== Proteome of mouse hepatocytes exposed to arachidonic acid plus free taurine (1 to 215 of 7775) ==

Mouse hepatocytes were exposed to arachidonic acid together with unconjugated taurine. This combination serves as a control for arachidonoyl-taurine (ARA-T), an N-acyl taurine in which the same fatty acid is amide-linked to taurine. ARA-T is an endogenous omega-6 lipid metabolite that has been linked to protection against fatty liver disease. Whole-cell proteins were measured by label-free data-independent mass spectrometry.

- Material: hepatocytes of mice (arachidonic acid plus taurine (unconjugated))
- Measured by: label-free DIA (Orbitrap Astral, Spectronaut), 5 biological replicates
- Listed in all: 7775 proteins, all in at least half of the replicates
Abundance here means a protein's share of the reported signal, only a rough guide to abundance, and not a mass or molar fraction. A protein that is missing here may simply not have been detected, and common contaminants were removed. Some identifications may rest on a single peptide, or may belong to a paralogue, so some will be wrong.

1. Cps1, Carbamoyl-phosphate synthase [ammonia], mitochondrial | 2.3%
2. H4c1, Histone H4 | 1.5%
3. Atp5f1a, ATP synthase F(1) complex subunit alpha, mitochondrial | 1.4%
4. Atp5f1b, ATP synthase F(1) complex catalytic subunit beta, mitochondrial | 1.3%
5. Aldh2, Aldehyde dehydrogenase, mitochondrial | 1.1%
6. Acaa2, 3-ketoacyl-CoA thiolase, mitochondrial | 1%
7. Actb, Actin, cytoplasmic 1 | 0.94%
8. Uox, Uricase | 0.93%
9. Otc, Ornithine transcarbamylase, mitochondrial | 0.92%
10. Hmgcs2, Hydroxymethylglutaryl-CoA synthase, mitochondrial | 0.87%
11. Mgst1, Microsomal glutathione S-transferase 1 | 0.86%
12. Glud1, Glutamate dehydrogenase 1, mitochondrial | 0.78%
13. Slc25a5, ADP/ATP translocase 2 | 0.78%
14. Ass1, Argininosuccinate synthase | 0.73%
15. Got2, Aspartate aminotransferase, mitochondrial | 0.72%
16. Cyb5a, Cytochrome b5 | 0.71%
17. Hspe1, 10 kDa heat shock protein, mitochondrial | 0.7%
18. Etfa, Electron transfer flavoprotein subunit alpha, mitochondrial | 0.67%
19. Cat, Catalase | 0.65%
20. Etfb, Electron transfer flavoprotein subunit beta | 0.64%
21. Hspd1, 60 kDa heat shock protein, mitochondrial | 0.59%
22. Krt8, Keratin, type II cytoskeletal 8 | 0.54%
23. Fabp1, Fatty acid-binding protein, liver | 0.53%
24. Mtco2, Cytochrome c oxidase subunit 2 | 0.49%
25. Scp2, Sterol carrier protein 2 | 0.48%
26. Cox5a, Cytochrome c oxidase subunit 5A, mitochondrial | 0.46%
27. Aldh6a1, Methylmalonate-semialdehyde/malonate-semialdehyde dehydrogenase [acylating], mitochondrial | 0.46%
28. Aldh1b1, Aldehyde dehydrogenase X, mitochondrial | 0.45%
29. Mdh2, Malate dehydrogenase, mitochondrial | 0.45%
30. H1-4, Histone H1.4 | 0.44%
31. H3c1, Histone H3.1 | 0.43%
32. Pc, Pyruvate carboxylase, mitochondrial | 0.42%
33. Sardh, Sarcosine dehydrogenase, mitochondrial | 0.42%
34. Acat1, Acetyl-CoA acetyltransferase, mitochondrial | 0.4%
35. Krt18, Keratin, type I cytoskeletal 18 | 0.39%
36. Cox4i1, Cytochrome c oxidase subunit 4 isoform 1, mitochondrial | 0.39%
37. Hsd11b1, 11-beta-hydroxysteroid dehydrogenase 1 | 0.38%
38. Bhmt, Betaine--homocysteine S-methyltransferase 1 | 0.38%
39. Atp5pd, ATP synthase peripheral stalk subunit d, mitochondrial | 0.37%
40. Atp5po, ATP synthase peripheral stalk subunit OSCP, mitochondrial | 0.36%
41. Decr1, 2,4-dienoyl-CoA reductase [(3E)-enoyl-CoA-producing], mitochondrial | 0.35%
42. Hadhb, Trifunctional enzyme subunit beta, mitochondrial | 0.35%
43. Eef1a1, Elongation factor 1-alpha 1 | 0.35%
44. Ces1d, Carboxylesterase 1D | 0.34%
45. Tst, Thiosulfate sulfurtransferase | 0.34%
46. Adh1, Alcohol dehydrogenase 1 | 0.34%
47. Cox5b, Cytochrome c oxidase subunit 5B, mitochondrial | 0.34%
48. Bdh1, D-beta-hydroxybutyrate dehydrogenase, mitochondrial | 0.33%
49. Atp5f1c, ATP synthase F(1) complex subunit gamma, mitochondrial | 0.33%
50. Acox1, Peroxisomal acyl-coenzyme A oxidase 1 | 0.33%
51. Cyb5r3, NADH-cytochrome b5 reductase 3 | 0.32%
52. Ugt2b17, UDP-glucuronosyltransferase 2B17 | 0.32%
53. P4hb, Protein disulfide-isomerase | 0.32%
54. Hspa5, Endoplasmic reticulum chaperone BiP | 0.31%
55. Acsl1, Long-chain-fatty-acid--CoA ligase 1 | 0.31%
56. Hadh, Hydroxyacyl-coenzyme A dehydrogenase, mitochondrial | 0.31%
57. Aldh4a1, Delta-1-pyrroline-5-carboxylate dehydrogenase, mitochondrial | 0.31%
58. Maob, Amine oxidase [flavin-containing] B | 0.3%
59. Oat, Ornithine aminotransferase, mitochondrial | 0.3%
60. Gcdh, Glutaryl-CoA dehydrogenase, mitochondrial | 0.3%
61. Acsm1, Acyl-coenzyme A synthetase ACSM1, mitochondrial | 0.29%
62. Ces1, Liver carboxylesterase 1 | 0.29%
63. Agxt, Alanine--glyoxylate aminotransferase | 0.29%
64. Hadha, Trifunctional enzyme subunit alpha, mitochondrial | 0.28%
65. Rdh7, Retinol dehydrogenase 7 | 0.28%
66. Cyp2e1, Cytochrome P450 2E1 | 0.27%
67. Cox6c, Cytochrome c oxidase subunit 6C | 0.27%
68. Suclg1, Succinate--CoA ligase [ADP/GDP-forming] subunit alpha, mitochondrial | 0.27%
69. Ehhadh, Peroxisomal bifunctional enzyme | 0.27%
70. Acadm, Medium-chain specific acyl-CoA dehydrogenase, mitochondrial | 0.27%
71. Dmgdh, Dimethylglycine dehydrogenase, mitochondrial | 0.27%
72. Acadl, Long-chain specific acyl-CoA dehydrogenase, mitochondrial | 0.26%
73. Mtarc2, Mitochondrial amidoxime reducing component 2 | 0.26%
74. Slc25a3, Solute carrier family 25 member 3 | 0.26%
75. Hspa9, Stress-70 protein, mitochondrial | 0.25%
76. Atp5mf, ATP synthase F(0) complex subunit f, mitochondrial | 0.25%
77. Ugt1a5, UDP-glucuronosyltransferase | 0.25%
78. Rdh9, Cis-retinol/androgen dehydrogenase type 3 | 0.25%
79. Acaa1b, 3-ketoacyl-CoA thiolase B, peroxisomal | 0.24%
80. Uqcrc1, Cytochrome b-c1 complex subunit 1, mitochondrial | 0.24%
81. Ces3a, Carboxylesterase 3A | 0.24%
82. Phb1, Prohibitin 1 | 0.24%
83. Calr, Calreticulin | 0.23%
84. Ugt1a1, UDP-glucuronosyltransferase 1A1 | 0.23%
85. Dlst, Dihydrolipoyllysine-residue succinyltransferase component of 2-oxoglutarate dehydrogenase complex, mitochondrial | 0.23%
86. Sod2, Superoxide dismutase [Mn], mitochondrial | 0.23%
87. Uqcrc2, Cytochrome b-c1 complex subunit 2, mitochondrial | 0.23%
88. Pgrmc1, Membrane-associated progesterone receptor component 1 | 0.22%
89. Atp5pb, ATP synthase peripheral stalk subunit b, mitochondrial | 0.22%
90. Cisd1, CDGSH iron-sulfur domain-containing protein 1 | 0.22%
91. Phb2, Prohibitin-2 | 0.22%
92. Krt19, Keratin, type I cytoskeletal 19 | 0.22%
93. Akr1c6, Estradiol 17 beta-dehydrogenase 5 | 0.22%
94. Acads, Short-chain specific acyl-CoA dehydrogenase, mitochondrial | 0.22%
95. Pdia3, Protein disulfide-isomerase A3 | 0.22%
96. Hsp90b1, Endoplasmin | 0.21%
97. Cyp2d10, Cytochrome P450 2D10 | 0.21%
98. Ak2, Adenylate kinase 2, mitochondrial | 0.21%
99. Eci1, Enoyl-CoA delta isomerase 1, mitochondrial | 0.21%
100. Cyc1, Cytochrome c1, heme protein, mitochondrial | 0.21%
101. Atp5pf, ATP synthase peripheral stalk subunit F6, mitochondrial | 0.21%
102. Slc25a13, Electrogenic aspartate/glutamate antiporter SLC25A13, mitochondrial | 0.2%
103. Atp5me, ATP synthase F(0) complex subunit e, mitochondrial | 0.2%
104. Suclg2, Succinate--CoA ligase [GDP-forming] subunit beta, mitochondrial | 0.2%
105. Uqcrfs1, Cytochrome b-c1 complex subunit Rieske, mitochondrial | 0.2%
106. Sdha, Succinate dehydrogenase [ubiquinone] flavoprotein subunit, mitochondrial | 0.2%
107. Hsd17b10, 3-hydroxyacyl-CoA dehydrogenase type-2 | 0.2%
108. Rps27a, Ubiquitin-ribosomal protein eS31 fusion protein | 0.2%
109. Ivd, Isovaleryl-CoA dehydrogenase, mitochondrial | 0.2%
110. Atp5f1d, ATP synthase F(1) complex subunit delta, mitochondrial | 0.19%
111. Bphl, Serine hydrolase BPHL | 0.19%
112. Cyp2c37, Cytochrome P450 2C37 | 0.19%
113. Vdac1, Non-selective voltage-gated ion channel VDAC1 | 0.19%
114. Cycs, Cytochrome c, somatic | 0.19%
115. Cyp27a1, Sterol 26-hydroxylase, mitochondrial | 0.19%
116. Aldh7a1, Alpha-aminoadipic semialdehyde dehydrogenase | 0.19%
117. Arg1, Arginase-1 | 0.19%
118. Echs1, Enoyl-CoA hydratase, mitochondrial | 0.19%
119. Aass, Alpha-aminoadipic semialdehyde synthase, mitochondrial | 0.18%
120. Mpc2, Mitochondrial pyruvate carrier 2 | 0.18%
121. Cyp2c29, Cytochrome P450 2C29 | 0.18%
122. Etfdh, Electron transfer flavoprotein-ubiquinone oxidoreductase, mitochondrial | 0.18%
123. Prdx5, Peroxiredoxin-5, mitochondrial | 0.18%
124. Hspa2, Heat shock-related 70 kDa protein 2 | 0.18%
125. Nipsnap1, Protein NipSnap homolog 1 | 0.18%
126. Sdhb, Succinate dehydrogenase [ubiquinone] iron-sulfur subunit, mitochondrial | 0.18%
127. Hnrnpa2b1, Heterogeneous nuclear ribonucleoproteins A2/B1 | 0.17%
128. Ndufa4, Cytochrome c oxidase subunit NDUFA4 | 0.17%
129. Glyat, Glycine N-acyltransferase | 0.17%
130. Aco2, Aconitate hydratase, mitochondrial | 0.17%
131. Acsf2, Medium-chain acyl-CoA ligase ACSF2, mitochondrial | 0.17%
132. Aadat, Kynurenine/alpha-aminoadipate aminotransferase, mitochondrial | 0.17%
133. Idh2, Isocitrate dehydrogenase [NADP], mitochondrial | 0.17%
134. Ppib, Peptidyl-prolyl cis-trans isomerase B | 0.17%
135. H1-0, Histone H1.0 | 0.16%
136. Hsd17b4, Peroxisomal multifunctional enzyme type 2 | 0.16%
137. Gsta3, Glutathione S-transferase A3 | 0.16%
138. Hibadh, 3-hydroxyisobutyrate dehydrogenase, mitochondrial | 0.16%
139. Ak3, GTP:AMP phosphotransferase AK3, mitochondrial | 0.16%
140. Gpx1, Glutathione peroxidase 1 | 0.16%
141. Pon1, Serum paraoxonase/arylesterase 1 | 0.16%
142. Cyb5b, Cytochrome b5 type B | 0.16%
143. Cox6b1, Cytochrome c oxidase subunit 6B1 | 0.16%
144. Uqcrq, Cytochrome b-c1 complex subunit 8 | 0.15%
145. Fmo5, Flavin-containing monooxygenase 5 | 0.15%
146. Tmem68, DGAT1/2-independent enzyme synthesizing storage lipids | 0.15%
147. Hmgcl, Hydroxymethylglutaryl-CoA lyase, mitochondrial | 0.15%
148. Prdx3, Thioredoxin-dependent peroxide reductase, mitochondrial | 0.15%
149. Aadac, Arylacetamide deacetylase | 0.15%
150. Sucla2, Succinate--CoA ligase [ADP-forming] subunit beta, mitochondrial | 0.15%
151. Aldob, Fructose-bisphosphate aldolase B | 0.14%
152. Abat, 4-aminobutyrate aminotransferase, mitochondrial | 0.14%
153. Rpn1, Dolichyl-diphosphooligosaccharide--protein glycosyltransferase subunit 1 | 0.14%
154. H1-2, Histone H1.2 | 0.14%
155. Atp5mg, ATP synthase F(0) complex subunit g, mitochondrial | 0.14%
156. Gm4952, Glycine N-acyltransferase-like protein | 0.14%
157. Ahcy, Adenosylhomocysteinase | 0.14%
158. Dbt, Lipoamide acyltransferase component of branched-chain alpha-keto acid dehydrogenase complex, mitochondrial | 0.14%
159. Cs, Citrate synthase, mitochondrial | 0.13%
160. Shmt2, Serine hydroxymethyltransferase, mitochondrial | 0.13%
161. Uqcrb, Cytochrome b-c1 complex subunit 7 | 0.13%
162. Slc27a5, Long-chain fatty acid transport protein 5 | 0.13%
163. Acadvl, Very long-chain specific acyl-CoA dehydrogenase, mitochondrial | 0.13%
164. Prdx1, Peroxiredoxin-1 | 0.13%
165. Cyp2d26, Cytochrome P450 2D26 | 0.13%
166. Ebp, 3-beta-hydroxysteroid-Delta(8),Delta(7)-isomerase | 0.13%
167. Nnt, NAD(P) transhydrogenase, mitochondrial | 0.13%
168. Pecr, Peroxisomal trans-2-enoyl-CoA reductase | 0.13%
169. Ces1f, Carboxylesterase 1F | 0.13%
170. Ephx2, Bifunctional epoxide hydrolase 2 | 0.13%
171. Slc27a2, Long-chain fatty acid transport protein 2 | 0.13%
172. Sod1, Superoxide dismutase [Cu-Zn] | 0.12%
173. Hoga1, 4-hydroxy-2-oxoglutarate aldolase, mitochondrial | 0.12%
174. Dld, Dihydrolipoyl dehydrogenase, mitochondrial | 0.12%
175. Isoc2a, Isochorismatase domain-containing protein 2A | 0.12%
176. Cyp2c40, Cytochrome P450 2C40 | 0.12%
177. Por, NADPH--cytochrome P450 reductase | 0.12%
178. Tmt1b, Thiol S-methyltransferase TMT1B | 0.12%
179. Aldh1l1, Cytosolic 10-formyltetrahydrofolate dehydrogenase | 0.12%
180. Dlat, Dihydrolipoyllysine-residue acetyltransferase component of pyruvate dehydrogenase complex, mitochondrial | 0.12%
181. Vim, Vimentin | 0.12%
182. Rida, 2-iminobutanoate/2-iminopropanoate deaminase | 0.12%
183. Ephx1, Epoxide hydrolase 1 | 0.12%
184. Mttp, Microsomal triglyceride transfer protein large subunit | 0.12%
185. Gulo, L-gulonolactone oxidase | 0.11%
186. Ndufs1, NADH-ubiquinone oxidoreductase 75 kDa subunit, mitochondrial | 0.11%
187. Ndufs3, NADH dehydrogenase [ubiquinone] iron-sulfur protein 3, mitochondrial | 0.11%
188. Idh1, Isocitrate dehydrogenase [NADP] cytoplasmic | 0.11%
189. Slc25a15, Mitochondrial ornithine transporter 1 | 0.11%
190. Decr2, Peroxisomal 2,4-dienoyl-CoA reductase [(3E)-enoyl-CoA-producing] | 0.11%
191. Ugt2b34, UDP-glucuronosyltransferase | 0.11%
192. Aldh3a2, Aldehyde dehydrogenase family 3 member A2 | 0.11%
193. Hint2, Adenosine 5'-monophosphoramidase HINT2 | 0.11%
194. Abcd3, ATP-binding cassette sub-family D member 3 | 0.11%
195. Gstm2, Glutathione S-transferase Mu 2 | 0.11%
196. Fh, Fumarate hydratase, mitochondrial | 0.11%
197. Acsl5, Long-chain-fatty-acid--CoA ligase 5 | 0.11%
198. Cpt2, Carnitine O-palmitoyltransferase 2, mitochondrial | 0.11%
199. Tufm, Elongation factor Tu, mitochondrial | 0.11%
200. Agxt2, Alanine--glyoxylate aminotransferase 2, mitochondrial | 0.11%
201. Cyp1a2, Cytochrome P450 1A2 | 0.11%
202. Pipox, Peroxisomal sarcosine oxidase | 0.11%
203. Gstk1, Glutathione S-transferase kappa 1 | 0.11%
204. Kmo, Kynurenine 3-monooxygenase | 0.11%
205. Rgn, Regucalcin | 0.11%
206. Slc25a4, ADP/ATP translocase 1 | 0.11%
207. Cyp2a12, Cytochrome P450 2A12 | 0.11%
208. Aldh9a1, 4-trimethylaminobutyraldehyde dehydrogenase | 0.1%
209. Ethe1, Persulfide dioxygenase ETHE1, mitochondrial | 0.1%
210. Uqcr10, Cytochrome b-c1 complex subunit 9 | 0.1%
211. Cyp2f2, Cytochrome P450 2F2 | 0.1%
212. Ces2a, Pyrethroid hydrolase Ces2a | 0.1%
213. Atp5f1e, ATP synthase F(1) complex subunit epsilon, mitochondrial | 0.1%
214. Ugt2a3, UDP-glucuronosyltransferase 2A3 | 0.1%
215. Agmat, Guanidino acid hydrolase, mitochondrial | 0.1%

The most abundant proteins are characteristic of hepatocytes. They include the urea-cycle enzymes carbamoyl-phosphate synthase 1, ornithine transcarbamylase and argininosuccinate synthase, along with uricase and the ketogenic enzyme HMG-CoA synthase 2. Mitochondrial beta-oxidation and respiratory-chain proteins are also prominent, together with the hepatocyte keratins 8 and 18 and liver fatty acid-binding protein.